Intracellular metabolites of Streptococcus mutans UA159 grown on glucose

Streptococcus mutans is the main bacterium linked to dental caries, because it ferments sugars to acid and builds biofilms on teeth. Cells were grown aerobically at 37 °C in a chemically defined medium with 0.2% glucose, washed with water, extracted and analysed by GC-MS after methoximation and trimethylsilylation. These cultures serve as the untreated reference for experiments with the rare sugar D-tagatose.

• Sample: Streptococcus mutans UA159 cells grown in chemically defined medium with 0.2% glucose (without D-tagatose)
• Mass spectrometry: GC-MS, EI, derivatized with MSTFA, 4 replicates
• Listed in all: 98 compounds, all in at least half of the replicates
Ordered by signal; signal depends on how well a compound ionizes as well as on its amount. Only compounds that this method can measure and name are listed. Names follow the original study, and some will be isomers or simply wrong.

1. Phosphate
2. Lactic acid
3. Glutamic acid
4. Glutamine
5. Alanine
6. Pyroglutamic acid
7. Proline
8. Aspartic acid
9. Glycine
10. Cysteine
11. Ribose
12. Fructose 6-phosphate
13. Lysine
14. 3-Phosphoglyceric acid
15. Leucine
16. Isoleucine
17. Valine
18. Palmitic acid
19. Serine
20. Tryptophan
21. Threonine
22. Alanylalanine
23. Tyrosine
24. Phenylalanine
25. Dihydroxyacetone phosphate
26. Arabinose 5-phosphate
27. Methionine
28. Aconitic acid
29. Glucose
30. Histidine
31. Glyceraldehyde
32. Pantothenic acid
33. Stearic acid
34. Trehalose
35. Erythrose
36. 2-Hydroxypyridine
37. Maltose
38. Dihydroxyacetone
39. UDP
40. Sorbitol 6-phosphate
41. Nicotinamide
42. Adenine
43. Asparagine
44. Lactose
45. Homoserine
46. Mannose
47. Ribulose 5-phosphate
48. Ornithine
49. Cysteine sulfinic acid
50. Citrulline
51. O-Acetylserine
52. 2-Aminobutyric acid
53. Homocysteine
54. Prephenic acid
55. N-Acetylaspartic acid
56. Thymine
57. Citramalic acid
58. Glyceric acid
59. 3-Methyl-2-oxovaleric acid
60. 4-Hydroxybenzoic acid
61. Myristic acid
62. 5'-Methylthioadenosine
63. Urea
64. Maltotetraose
65. Psicose
66. Arachidic acid
67. Elaidic acid
68. Xanthosine
69. N-Acetylglutamic acid
70. Fumaric acid
71. Glycolic acid
72. 2-Oxoglutaric acid
73. 1,6-Anhydroglucose
74. Lauric acid
75. Sorbitol
76. Mannitol
77. N-Acetylornithine
78. 1-Hexadecanol
79. Succinic acid
80. Nonanoic acid
81. Sucrose
82. Cytidine
83. Pentadecanoic acid
84. 2-Deoxyribose 5-phosphate
85. Thymidine
86. N-Acetylputrescine
87. Methionine sulfoxide
88. Turanose
89. Cytosine
90. Raffinose
91. Oleic acid
92. Decanoic acid
93. Inositol
94. Palmitoleic acid
95. Melibiose
96. Citric acid
97. Galactose
98. Xanthine

Lactic acid and a group of amino acids, including glutamic acid, glutamine, alanine, proline and aspartic acid, dominate the top of the list. Glycolytic intermediates such as fructose 6-phosphate, 3-phosphoglyceric acid and dihydroxyacetone phosphate are also detected. Part of the pyroglutamic acid signal may come from cyclisation of glutamate or glutamine during derivatization.